## PAS Sensory Domain Flagellar Associated Protein 154___(1 of 28) PTHR31600//PTHR31600:SF2 - FAMILY NOT NAMED // TINY MACROCYSTS PROTEIN B-RELATED (FAP154) in Chlamydomonas reinhardtii

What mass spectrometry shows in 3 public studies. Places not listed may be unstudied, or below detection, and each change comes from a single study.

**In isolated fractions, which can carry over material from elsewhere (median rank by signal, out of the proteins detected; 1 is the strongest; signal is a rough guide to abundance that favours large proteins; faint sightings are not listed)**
* flagella, membrane and matrix — #27 of 560 (1 study)
* cilia — #120 of 940 (1 study)

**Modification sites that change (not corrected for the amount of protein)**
* S2282 phosphorylation (CHLRE_08g362100v5): high light for 24 h vs normal light [Chlamydomonas reinhardtii cells grown photoautotrophically in TP medium (strains CC-124, CC-125 and CC-4375 IFT46::YFP)]: 11-fold lower (n=12)